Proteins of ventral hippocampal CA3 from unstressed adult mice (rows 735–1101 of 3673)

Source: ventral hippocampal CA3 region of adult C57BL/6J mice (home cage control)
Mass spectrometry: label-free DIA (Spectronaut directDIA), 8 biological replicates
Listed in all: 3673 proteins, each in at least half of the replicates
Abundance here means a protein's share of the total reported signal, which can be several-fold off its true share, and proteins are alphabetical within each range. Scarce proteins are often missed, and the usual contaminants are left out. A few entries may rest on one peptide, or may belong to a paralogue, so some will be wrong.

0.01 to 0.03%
Abhd16a, Phosphatidylserine lipase ABHD16A
Abr, Active breakpoint cluster region-related protein
Acaa2, 3-ketoacyl-CoA thiolase, mitochondrial
Acadl, Long-chain specific acyl-CoA dehydrogenase, mitochondrial
Acsbg1, Long-chain-fatty-acid--CoA ligase ACSBG1
Actn2, Alpha-actinin-2
Actn4, Alpha-actinin-4
Actr3b, Actin-related protein 3B
Adh5, Alcohol dehydrogenase class-3
Adss2, Adenylosuccinate synthetase isozyme 2
Afg3l2, Mitochondrial inner membrane m-AAA protease component AFG3L2
Agap2, Arf-GAP with GTPase, ANK repeat and PH domain-containing protein 2
Agk, Acylglycerol kinase, mitochondrial
Agpat1, 1-acyl-sn-glycerol-3-phosphate acyltransferase alpha
Aifm1, Apoptosis-inducing factor 1, mitochondrial
Akap5, A-kinase anchor protein 5
Alcam, CD166 antigen
Aldh3a2, Aldehyde dehydrogenase family 3 member A2
Aldh7a1, Alpha-aminoadipic semialdehyde dehydrogenase
Aldh9a1, 4-trimethylaminobutyraldehyde dehydrogenase
Ampd2, AMP deaminase 2
Angel2, Protein angel homolog 2
Anxa7, Annexin A7
Ap3m2, AP-3 complex subunit mu-2
Apoo, MICOS complex subunit Mic26
Arf5, ADP-ribosylation factor 5
Arhgdia, Rho GDP-dissociation inhibitor 1
Arl3, ADP-ribosylation factor-like protein 3
Arl6ip5, PRA1 family protein 3
Arl8b, ADP-ribosylation factor-like protein 8B
Aspa, Aspartoacylase
Atic, Bifunctional purine biosynthesis protein ATIC
Atl1, Atlastin-1
Atp1b3, Sodium/potassium-transporting ATPase subunit beta-3
Atp2b4, Plasma membrane calcium-transporting ATPase 4
Atp5if1, ATPase inhibitor, mitochondrial
Baiap2, BAR/IMD domain-containing adapter protein 2
Blmh, Bleomycin hydrolase
Bphl, Serine hydrolase BPHL
Bpnt1, 3'(2'),5'-bisphosphate nucleotidase 1
Brk1, Protein BRICK1
Bsg, Basigin
C1qbp, Complement component 1 Q subcomponent-binding protein, mitochondrial
C1qc, Complement C1q subcomponent subunit C
Ca4, Carbonic anhydrase 4
Cab39, Calcium-binding protein 39
Cacna2d3, Voltage-dependent calcium channel subunit alpha-2/delta-3
Cacng8, Voltage-dependent calcium channel gamma-8 subunit
Cacybp, Calcyclin-binding protein
Cadm1, Cell adhesion molecule 1
Cadm4, Cell adhesion molecule 4
Camk1d, Calcium/calmodulin-dependent protein kinase type 1D
Camk2g, Calcium/calmodulin-dependent protein kinase type II subunit gamma
Capn2, Calpain-2 catalytic subunit
Capns1, Calpain small subunit 1
Caskin1, Caskin-1
Cct4, T-complex protein 1 subunit delta
Cd200, OX-2 membrane glycoprotein
Cdc37, Hsp90 co-chaperone Cdc37
Cdk5, Cyclin-dependent kinase 5
Cend1, Cell cycle exit and neuronal differentiation protein 1
Cep170, Centrosomal protein of 170 kDa
Chchd3, MICOS complex subunit Mic19
Ckm, Creatine kinase M-type
Clasp2, CLIP-associating protein 2
Clu, Clusterin
Cops2, COP9 signalosome complex subunit 2
Cops8, COP9 signalosome complex subunit 8
Copz1, Coatomer subunit zeta-1
Coro1b, Coronin-1B
Crk, Adapter molecule crk
Cryab, Alpha-crystallin B chain
Cse1l, Exportin-2
Csnk2a1, Casein kinase II subunit alpha
Csnk2b, Casein kinase II subunit beta
Cst3, Cystatin-C
Ctnna2, Catenin alpha-2
Ctnnb1, Catenin beta-1
Cul3, Cullin-3
Cyb5r3, NADH-cytochrome b5 reductase 3
Cyfip1, Cytoplasmic FMR1-interacting protein 1
Dbnl, Drebrin-like protein
Dctn1, Dynactin subunit 1
Dctn4, Dynactin subunit 4
Ddx39b, Spliceosome RNA helicase Ddx39b
Decr1, 2,4-dienoyl-CoA reductase [(3E)-enoyl-CoA-producing], mitochondrial
Dgkg, Diacylglycerol kinase gamma
Dhx9, ATP-dependent RNA helicase A
Dlg3, Disks large homolog 3
Dnaja3, DnaJ homolog subfamily A member 3, mitochondrial
Dpp6, A-type potassium channel modulatory protein DPP6
Dusp3, Dual specificity protein phosphatase 3
Dync1i1, Cytoplasmic dynein 1 intermediate chain 1
Dync1li1, Cytoplasmic dynein 1 light intermediate chain 1
Dynlrb1, Dynein light chain roadblock-type 1
Dynlt3, Dynein light chain Tctex-type 3
Eif3c, Eukaryotic translation initiation factor 3 subunit C
Eif4a2, Eukaryotic initiation factor 4A-II
Eif4b, Eukaryotic translation initiation factor 4B
Eif4h, Eukaryotic translation initiation factor 4H
Elavl1, ELAV-like protein 1
Elob, Elongin-B
Epb41l1, Band 4.1-like protein 1
Epha4, Ephrin type-A receptor 4
Epn1, Epsin-1
Eprs1, Bifunctional glutamate/proline--tRNA ligase
Eps15l1, Epidermal growth factor receptor substrate 15-like 1
Erc2, ERC protein 2
Fabp3, Fatty acid-binding protein, heart
Fabp5, Fatty acid-binding protein 5
Fahd2a, Oxaloacetate tautomerase Fahd2a, mitochondrial
Farsb, Phenylalanine--tRNA ligase beta subunit
Fbxl16, F-box/LRR-repeat protein 16
Fech, Ferrochelatase, mitochondrial
Fis1, Mitochondrial fission 1 protein
Fkbp2, Peptidyl-prolyl cis-trans isomerase FKBP2
Fus, RNA-binding protein FUS
Gad1, Glutamate decarboxylase 1
Gap43, Neuromodulin
Gdap1l1, Ganglioside-induced differentiation-associated protein 1-like 1
Gdpd1, Lysophospholipase D GDPD1
Gk, Glycerol kinase
Glrx, Glutaredoxin-1
Gna11, Guanine nucleotide-binding protein subunit alpha-11
Gna13, Guanine nucleotide-binding protein subunit alpha-13
Gnai2, Guanine nucleotide-binding protein G(i) subunit alpha-2
Gng13, Guanine nucleotide-binding protein G(I)/G(S)/G(O) subunit gamma-13
Gng2, Guanine nucleotide-binding protein G(I)/G(S)/G(O) subunit gamma-2
Gng3, Guanine nucleotide-binding protein G(I)/G(S)/G(O) subunit gamma-3
Golga2, Golgin subfamily A member 2
Gpr158, Metabotropic glycine receptor
Gps1, COP9 signalosome complex subunit 1
Gpx4, Phospholipid hydroperoxide glutathione peroxidase GPX4
Grin2b, Glutamate receptor ionotropic, NMDA 2B
Grk2, Beta-adrenergic receptor kinase 1
Gsr, Glutathione reductase, mitochondrial
Hadh, Hydroxyacyl-coenzyme A dehydrogenase, mitochondrial
Hars1, Histidine--tRNA ligase, cytoplasmic
Hexb, Beta-hexosaminidase subunit beta
Hgs, Hepatocyte growth factor-regulated tyrosine kinase substrate
Hibadh, 3-hydroxyisobutyrate dehydrogenase, mitochondrial
Hint2, Adenosine 5'-monophosphoramidase HINT2
Hnrnpa1, Heterogeneous nuclear ribonucleoprotein A1
Hnrnpab, Heterogeneous nuclear ribonucleoprotein A/B
Hnrnpul2, Heterogeneous nuclear ribonucleoprotein U-like protein 2
Hp1bp3, Heterochromatin protein 1-binding protein 3
Hpcal1, Hippocalcin-like protein 1
Hsd17b10, 3-hydroxyacyl-CoA dehydrogenase type-2
Hyou1, Hypoxia up-regulated protein 1
Idh2, Isocitrate dehydrogenase [NADP], mitochondrial
Ilf2, Interleukin enhancer-binding factor 2
Insrr, Insulin receptor-related protein
Ipo7, Importin-7
Itpa, Inosine triphosphate pyrophosphatase
Itpka, Inositol-trisphosphate 3-kinase A
Jam3, Junctional adhesion molecule C
Kbtbd11, Kelch repeat and BTB domain-containing protein 11
Kcnma1, Calcium-activated potassium channel subunit alpha-1
Kcnq2, Potassium voltage-gated channel subfamily KQT member 2
Khsrp, Far upstream element-binding protein 2
Kiaa0513, Uncharacterized protein KIAA0513
Kif1a, Kinesin-like protein KIF1A
Lingo1, Leucine-rich repeat and immunoglobulin-like domain-containing nogo receptor-interacting protein 1
Lmnb2, Lamin-B2
Lrpprc, Leucine-rich PPR motif-containing protein, mitochondrial
Lrrc57, Leucine-rich repeat-containing protein 57
Lrrc59, Leucine-rich repeat-containing protein 59
Lynx1, Ly-6/neurotoxin-like protein 1
Lypla2, Acyl-protein thioesterase 2
M6pr, Cation-dependent mannose-6-phosphate receptor
Madd, MAP kinase-activating death domain protein
Maob, Amine oxidase [flavin-containing] B
Marcks, Myristoylated alanine-rich C-kinase substrate
Mat2a, S-adenosylmethionine synthase isoform type-2
Mat2b, Methionine adenosyltransferase 2 subunit beta
Matr3, Matrin-3
Me1, NADP-dependent malic enzyme
Me3, NADP-dependent malic enzyme, mitochondrial
Micos13, MICOS complex subunit MIC13
Mob4, MOB-like protein phocein
Mocs3, Adenylyltransferase and sulfurtransferase MOCS3
Mpc2, Mitochondrial pyruvate carrier 2
Mtarc2, Mitochondrial amidoxime reducing component 2
Mtch1, Mitochondrial carrier homolog 1
Mthfd1, C-1-tetrahydrofolate synthase, cytoplasmic
Mthfd1l, Monofunctional C1-tetrahydrofolate synthase, mitochondrial
Mtnd1, NADH-ubiquinone oxidoreductase chain 1
Mtrex, Exosome RNA helicase MTR4
Mtx1, Metaxin-1
Mtx2, Metaxin-2
Myadm, Myeloid-associated differentiation marker
Myef2, Myelin expression factor 2
Myh10, Myosin-10
Myh9, Myosin-9
Nars1, Asparagine--tRNA ligase, cytoplasmic
Naxd, ATP-dependent (S)-NAD(P)H-hydrate dehydratase
Nbea, Neurobeachin
Ncald, Neurocalcin-delta
Nceh1, Neutral cholesterol ester hydrolase 1
Nckipsd, NCK-interacting protein with SH3 domain
Ncl, Nucleolin
Ndrg1, Protein NDRG1
Ndufa6, NADH dehydrogenase [ubiquinone] 1 alpha subcomplex subunit 6
Ndufa7, NADH dehydrogenase [ubiquinone] 1 alpha subcomplex subunit 7
Ndufa8, NADH dehydrogenase [ubiquinone] 1 alpha subcomplex subunit 8
Ndufb6, NADH dehydrogenase [ubiquinone] 1 beta subcomplex subunit 6
Ndufs4, NADH dehydrogenase [ubiquinone] iron-sulfur protein 4, mitochondrial
Nefh, Neurofilament heavy polypeptide
Nono, Non-POU domain-containing octamer-binding protein
Npm1, Nucleophosmin
Nt5c, 5'(3')-deoxyribonucleotidase, cytosolic type
Numbl, Numb-like protein
Opalin, Opalin
Osbpl1a, Oxysterol-binding protein-related protein 1
P4hb, Protein disulfide-isomerase
Pa2g4, Proliferation-associated protein 2G4
Pacs1, Phosphofurin acidic cluster sorting protein 1
Pafah1b2, Platelet-activating factor acetylhydrolase IB subunit alpha2
Papss1, Bifunctional 3'-phosphoadenosine 5'-phosphosulfate synthase 1
Pdcd6, Programmed cell death protein 6
Pdk2, [Pyruvate dehydrogenase (acetyl-transferring)] kinase isozyme 2, mitochondrial
Pdk3, [Pyruvate dehydrogenase (acetyl-transferring)] kinase isozyme 3, mitochondrial
Pepd, Xaa-Pro dipeptidase
Pgd, 6-phosphogluconate dehydrogenase, decarboxylating
Pgls, 6-phosphogluconolactonase
Pgrmc2, Membrane-associated progesterone receptor component 2
Phactr1, Phosphatase and actin regulator 1
Phyhipl, Phytanoyl-CoA hydroxylase-interacting protein-like
Pip4k2b, Phosphatidylinositol 5-phosphate 4-kinase type-2 beta
Pip5k1c, Phosphatidylinositol 4-phosphate 5-kinase type-1 gamma
Pitpnm1, Membrane-associated phosphatidylinositol transfer protein 1
Pkp4, Plakophilin-4
Plpbp, Pyridoxal phosphate homeostasis protein
Plppr4, Phospholipid phosphatase-related protein type 4
Ppm1h, Protein phosphatase 1H
Ppp1cb, Serine/threonine-protein phosphatase PP1-beta catalytic subunit
Ppp2r5c, Serine/threonine-protein phosphatase 2A 56 kDa regulatory subunit gamma isoform
Ppp2r5e, Serine/threonine-protein phosphatase 2A 56 kDa regulatory subunit epsilon isoform
Ppp5c, Serine/threonine-protein phosphatase 5
Prep, Prolyl endopeptidase
Prkar2a, cAMP-dependent protein kinase type II-alpha regulatory subunit
Prkcd, Protein kinase C delta type
Prkcsh, Glucosidase 2 subunit beta
Prps1, Ribose-phosphate pyrophosphokinase 1
Prxl2b, Prostamide/prostaglandin F synthase
Psd3, PH and SEC7 domain-containing protein 3
Psma5, Proteasome subunit alpha type-5
Psma7, Proteasome subunit alpha type-7
Psmb3, Proteasome subunit beta type-3
Psmb4, Proteasome subunit beta type-4
Psmb5, Proteasome subunit beta type-5
Psmb7, Proteasome subunit beta type-7
Psmc1, 26S proteasome regulatory subunit 4
Psmc2, 26S proteasome regulatory subunit 7
Psmc3, 26S proteasome regulatory subunit 6A
Psmc4, 26S proteasome regulatory subunit 6B
Psmc5, 26S proteasome regulatory subunit 8
Psmc6, 26S proteasome regulatory subunit 10B
Psmd1, 26S proteasome non-ATPase regulatory subunit 1
Psmd2, 26S proteasome non-ATPase regulatory subunit 2
Ptpn11, Tyrosine-protein phosphatase non-receptor type 11
Pygm, Glycogen phosphorylase, muscle form
Rab10, Ras-related protein Rab-10
Rab11b, Ras-related protein Rab-11B
Rab1b, Ras-related protein Rab-1B
Rab3b, Ras-related protein Rab-3B
Rab3gap2, Rab3 GTPase-activating protein non-catalytic subunit
Rab5a, Ras-related protein Rab-5A
Rab6a, Ras-related protein Rab-6A
Rab6b, Ras-related protein Rab-6B
Ranbp1, Ran-specific GTPase-activating protein
Rap1a, Ras-related protein Rap-1A
Rars1, Arginine--tRNA ligase, cytoplasmic
Rasal1, RasGAP-activating-like protein 1
Rbm14, RNA-binding protein 14
Rdh14, Retinol dehydrogenase 14
Rhog, Rho-related GTP-binding protein RhoG
Rhot1, Mitochondrial Rho GTPase 1
Rnh1, Ribonuclease inhibitor
Rnpep, Aminopeptidase B
Rock2, Rho-associated protein kinase 2
Rpl15, Large ribosomal subunit protein eL15
Rpl17, Large ribosomal subunit protein uL22
Rpl19, Large ribosomal subunit protein eL19
Rpl34, Large ribosomal subunit protein eL34
Rpl35, Large ribosomal subunit protein uL29
Rpl36a, Large ribosomal subunit protein eL42
Rpl4, Large ribosomal subunit protein uL4
Rpl5, Large ribosomal subunit protein uL18
Rpl8, Large ribosomal subunit protein uL2
Rpn1, Dolichyl-diphosphooligosaccharide--protein glycosyltransferase subunit 1
Rps10, Small ribosomal subunit protein eS10
Rps12, Small ribosomal subunit protein eS12
Rps17, Small ribosomal subunit protein eS17
Rps20, Small ribosomal subunit protein uS10
Rps26, Small ribosomal subunit protein eS26
Rps28, Small ribosomal subunit protein eS28
Rtcb, RNA-splicing ligase RtcB homolog
Sacm1l, Phosphatidylinositol-3-phosphatase SAC1
Sbf1, Myotubularin-related protein 5
Scamp1, Secretory carrier-associated membrane protein 1
Scg2, Secretogranin-2
Scrn1, Secernin-1
Sec22b, Vesicle-trafficking protein SEC22b
Sec23a, Protein transport protein Sec23A
Septin11, Septin-11
Septin2, Septin-2
Septin6, Septin-6
Septin9, Septin-9
Set, Protein SET
Sfpq, Splicing factor, proline- and glutamine-rich
Shank1, SH3 and multiple ankyrin repeat domains protein 1
Shank3, SH3 and multiple ankyrin repeat domains protein 3
Slc25a23, Mitochondrial adenyl nucleotide antiporter SLC25A23
Slc44a1, Choline transporter-like protein 1
Sms, Spermine synthase
Snap47, Synaptosomal-associated protein 47
Snd1, Staphylococcal nuclease domain-containing protein 1
Snrpd3, Small nuclear ribonucleoprotein Sm D3
Snta1, Alpha-1-syntrophin
Snx3, Sorting nexin-3
Src, Proto-oncogene tyrosine-protein kinase Src
Srcin1, SRC kinase signaling inhibitor 1
Sri, Sorcin
Srm, Spermidine synthase
Srr, Serine racemase
Srsf3, Serine/arginine-rich splicing factor 3
Srsf7, Serine/arginine-rich splicing factor 7
Stmn1, Stathmin
Strn, Striatin
Stx12, Syntaxin-12
Stx1a, Syntaxin-1A
Stx7, Syntaxin-7
Stxbp5, Syntaxin-binding protein 5
Sugt1, Protein SGT1 homolog
Synpo, Synaptopodin
Syt12, Synaptotagmin-12
Tardbp, TAR DNA-binding protein 43
Them4, Acyl-coenzyme A thioesterase THEM4
Thop1, Thimet oligopeptidase
Timm13, Mitochondrial import inner membrane translocase subunit Tim13
Tmem11, Transmembrane protein 11, mitochondrial
Tmem33, Transmembrane protein 33
Tmx4, Thioredoxin-related transmembrane protein 4
Tollip, Toll-interacting protein
Tomm22, Mitochondrial import receptor subunit TOM22 homolog
Tomm34, Mitochondrial import receptor subunit TOM34
Tpm1, Tropomyosin alpha-1 chain
Trappc3, Trafficking protein particle complex subunit 3
Trim3, Tripartite motif-containing protein 3
Tst, Thiosulfate sulfurtransferase
Ttyh1, Protein tweety homolog 1
Txlna, Alpha-taxilin
Txn, Thioredoxin
Ube2k, Ubiquitin-conjugating enzyme E2 K
Unc13a, Protein unc-13 homolog A
Uqcr10, Cytochrome b-c1 complex subunit 9
Usp9x, Ubiquitin carboxyl-terminal hydrolase 9X
Vapa, Vesicle-associated membrane protein-associated protein A
Vapb, Vesicle-associated membrane protein-associated protein B
Vps26b, Vacuolar protein sorting-associated protein 26B
Vps29, Vacuolar protein sorting-associated protein 29
Wars1, Tryptophan--tRNA ligase, cytoplasmic
Wbp2, WW domain-binding protein 2
Wdr37, WD repeat-containing protein 37
Ykt6, Synaptobrevin homolog YKT6
Znf638, Zinc finger protein 638